## Solanum lycopersicum 14-3-3 protein 10 (TFT10)

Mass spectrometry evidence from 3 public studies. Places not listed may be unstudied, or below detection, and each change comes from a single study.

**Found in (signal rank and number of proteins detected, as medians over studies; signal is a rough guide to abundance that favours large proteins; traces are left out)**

stamen: no. 1000 of 2100 (1 study)
leaf: no. 1400 of 2100 (1 study)

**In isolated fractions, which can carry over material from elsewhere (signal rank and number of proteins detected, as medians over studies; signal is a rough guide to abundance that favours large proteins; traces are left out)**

phloem exudate: no. 220 of 1900 (1 study)